Neurospora crassa NCU03565 – Ribosomal protein L26

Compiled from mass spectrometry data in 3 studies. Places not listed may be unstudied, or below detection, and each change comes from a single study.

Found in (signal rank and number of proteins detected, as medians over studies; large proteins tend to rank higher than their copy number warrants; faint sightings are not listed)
cultured cells	no. 200 of 3200 (2 studies, 120 to 290)
mycelium	no. 320 of 3600 (1 study)
conidia	no. 380 of 3600 (1 study)